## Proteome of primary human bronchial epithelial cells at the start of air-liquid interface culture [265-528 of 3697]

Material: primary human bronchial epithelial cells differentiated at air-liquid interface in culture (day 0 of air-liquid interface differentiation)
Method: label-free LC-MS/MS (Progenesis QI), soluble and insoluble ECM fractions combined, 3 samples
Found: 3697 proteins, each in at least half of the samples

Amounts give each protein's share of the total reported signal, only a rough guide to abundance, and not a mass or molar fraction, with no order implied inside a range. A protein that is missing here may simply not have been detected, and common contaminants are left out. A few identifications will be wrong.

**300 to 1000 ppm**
ADH7 [P40394]
AHCY [P23526]
AHNAK2/OTC/SLC4A9 [Q8IVF2]
AK2 [P54819]
AKR1B10 [O60218]
ALDH7A1 [P49419]
ALOX15 [P16050]
ANXA7 [P20073]
ARL8B [Q9NVJ2]
ARPC1B [O15143]
ARPC2 [O15144]
ATIC [P31939]
ATP1B1 [P05026]
ATP5F1C [P36542]
BSG [P35613]
CALM1 [P62158]
CAND1 [Q86VP6]
CAPNS1 [P04632]
CAPZA1 [P52907]
CAPZB [P47756]
CAST [P20810]
CAV1/CAV3 [Q03135]
CAVIN1 [Q6NZI2]
CCT4 [P50991]
CCT5 [P48643]
CCT6A [P40227]
CD9 [P21926]
CDC42/RHOQ [P60953]
CDC5L [Q99459]
CDH1 [P12830]
CHD3 [Q12873]
CNDP2 [Q96KP4]
COPB1/APAF1 [P53618]
COPB2 [P35606]
COX4I1 [P13073]
CSTB [P04080]
CTNNB1 [P35222]
CTSB [P07858]
CTTN [Q14247]
CYB5A [P00167]
CYB5R3 [P00387]
DBI [P07108]
DDOST [P39656]
DDX17 [Q92841]
DDX5 [P17844]
DLD [P09622]
DSG2 [Q14126]
ECHS1 [P30084]
EEF1B2 [P24534]
EEF1D [P29692]
EFR3A [Q14156]
EIF2S3/EIF2S3B [P41091]
EIF3A [Q14152]
EIF3B/CDC7 [P55884]
EIF4G1 [Q04637]
EIF5A/EIF5AL1/EIF5A2 [P63241]
EPHA2 [P29317]
EPHX1 [P07099]
EPRS1 [P07814]
ETFA [P13804]
ETFB [P38117]
EVPL/EVPLL [Q92817]
FDPS [P14324]
FH [P07954]
FKBP4 [Q02790]
GSR [P00390]
GSTO1 [P78417]
H3C15 [Q71DI3]
HDGF [P51858]
HDLBP [Q00341]
HK1/HKDC1 [P19367]
HNRNPH1 [P31943]
HPGD [P15428]
HSD17B4 [P51659]
HSD17B8 [Q92506]
HSP90AB4P [Q58FF6]
HSPA4 [P34932]
HSPH1 [Q92598]
IFT122 [Q9HBG6]
IMMT [Q16891]
KLC1 [Q07866]
LAMA3 [Q16787]
LAMB3/MYC [Q13751]
LAMC2 [Q13753]
LCN2 [P80188]
LETM1 [O95202]
LIMA1 [Q9UHB6]
LMAN1 [P49257]
LMNB1 [P20700]
LSS [P48449]
MATR3/RBM20 [P43243]
MGST1 [P10620]
MT-CO2 [P00403]
MTHFD1 [P11586]
MUC5AC/MUC2 [P98088]
MYO1B/MYO1A/MYO3B [O43795]
NAMPT [P43490]
NARS1 [O43776]
NME2/NME2P1 [P22392]
NONO/SUPV3L1 [Q15233]
OCIAD2 [Q56VL3]
OGDH [Q02218]
PAICS [P22234]
PC [P11498]
PCBP1 [Q15365]
PCCB [P05166]
PEBP1 [P30086]
PIGR [P01833]
PKP3 [Q9Y446]
PLIN3 [O60664]
PLS3/LCP1 [P13797]
PPA1 [Q15181]
PRDX2 [P32119]
PRKCSH [P14314]
PRX [Q9BXM0]
PSMD10 [O75832]
PSME1 [Q06323]
RAB10/RAB39A [P61026]
RAB11B/RAB11A [Q15907]
RAB18 [Q9NP72]
RNH1 [P13489]
RPL10A [P62906]
RPL31 [P62899]
RPL32 [P62910]
RPL34 [P49207]
RPL35A [P18077]
RPL37A/RPL37AP8/SMPD1 [P61513]
RPLP2 [P05387]
RPS10/RPS10P5 [P46783]
RPS13 [P62277]
RPS14 [P62263]
RPS16 [P62249]
RPS17 [P08708]
RPS23 [P62266]
RPS26/RPS26P11 [P62854]
RPS27A/UBB [P62979]
RSL1D1 [O76021]
RTN4 [Q9NQC3]
RTN4RL2 [Q86UN3]
RUVBL2 [Q9Y230]
SCD [O00767]
SELENBP1 [Q13228]
SEPTIN9 [Q9UHD8]
SERBP1 [Q8NC51]
SERPINB2 [P05120]
SFPQ [P23246]
SHMT2 [P34897]
SLC2A1 [P11166]
SLC3A2 [P08195]
SLC6A14 [Q9UN76]
SRPK3 [Q9UPE1]
SRSF1 [Q07955]
STIP1 [P31948]
SYNCRIP [O60506]
SYNGAP1 [Q96PV0]
TMED10 [P49755]
TPPP3 [Q9BW30]
TRAP1 [Q12931]
TRIM28 [Q13263]
TRIM29 [Q14134]
TUBA1C [Q9BQE3]
TUBB4B/TUBB8/TUBB8B [P68371]
UGP2 [Q16851]
UQCRC1 [P31930]
USP9X/CCNC/DDX52 [Q93008]
WIPF1 [O43516]
YWHAB [P31946]
YWHAH [Q04917]

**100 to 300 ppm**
ACADM [P11310]
ACLY [P53396]
ACTC1/ACTA2/ACTG2 [P68032]
AIFM1 [O95831]
ALCAM [Q13740]
ALK [Q9UM73]
ANKFY1 [Q9P2R3]
ARCN1 [P48444]
ARHGDIA [P52565]
ARPC3 [O15145]
ASS1 [P00966]
ATP2B4/STARD13 [P23634]
ATP5PB [P24539]
BASP1 [P80723]
BPIFB1 [Q8TDL5]
CAPG [P40121]
CAT [P04040]
CDC42BPG [Q6DT37]
CLINT1 [Q14677]
CPNE3/CPNE6 [O75131]
CSE1L [P55060]
DARS1 [P14868]
DDX1 [Q92499]
DDX21 [Q9NR30]
DSTN [P60981]
DYNLL1 [P63167]
EFHD2/EFHD1 [Q96C19]
EHD4 [Q9H223]
EIF2S2 [P20042]
ERMP1 [Q7Z2K6]
ERP29 [P30040]
F3 [P13726]
FDFT1 [P37268]
FGFBP1 [Q14512]
FIP1L1 [Q6UN15]
FUBP1 [Q96AE4]
GPD2/SEMA4A [P43304]
GPX1 [P07203]
GTPBP4 [Q9BZE4]
HEBP1 [Q9NRV9]
HNRNPA0 [Q13151]
HNRNPR [O43390]
HNRNPUL2 [Q1KMD3]
HSD17B10 [Q99714]
HSPA4L [O95757]
IARS1 [P41252]
IFI16/PYHIN1 [Q16666]
ILF2 [Q12905]
KDM6A [O15550]
LMNB2 [Q03252]
LRRC59 [Q96AG4]
LSR [Q86X29]
LTA4H [P09960]
MUC5B [Q9HC84]
NDUFS1 [P28331]
NIBAN2 [Q96TA1]
NOP56 [O00567]
NPEPPS/NPEPPSL1 [P55786]
NRDC [O43847]
OAT [P04181]
PCBP2/PCBP3 [Q15366]
PDHB [P11177]
PRPF8/HS3ST1 [Q6P2Q9]
PSAP [P07602]
PSMA4 [P25789]
PSMA5 [P28066]
PSMA6 [P60900]
PSMA7/PSMA8 [O14818]
PSMC2 [P35998]
PSMD1 [Q99460]
PSME2 [Q9UL46]
PTBP1/PTBP2 [P26599]
PTGES3 [Q15185]
PYGL [P06737]
REEP5 [Q00765]
RPS27 [P42677]
RPS28 [P62857]
RPS5 [P46782]
S100A9 [P06702]
SERPINB6 [P35237]
SF3B1 [O75533]
SFXN1 [Q9H9B4]
SLC25A10 [Q9UBX3]
SLC25A24 [Q6NUK1]
SLC25A6 [P12236]
SSB [P05455]
STARD9/KIFC3 [Q9P2P6]
SUCLG2 [Q96I99]
TGM2/TGM5/TGM4 [P21980]
TPT1/MORC4 [P13693]
TSGA10 [Q9BZW7]
TUBB [P07437]
VAMP8 [Q9BV40]
VPS35 [Q96QK1]
YWHAG [P61981]
ZNF185 [O15231]